## Macaca fascicularis HSPG2, Heparan sulfate proteoglycan 2

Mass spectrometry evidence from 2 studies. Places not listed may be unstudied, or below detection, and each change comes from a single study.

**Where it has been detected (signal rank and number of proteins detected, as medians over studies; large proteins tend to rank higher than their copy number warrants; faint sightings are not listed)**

- cerebral cortex — no. 880 of 5300 (1 study)
- liver — no. 860 of 4300 (1 study)
- spinal cord — no. 960 of 5200 (1 study)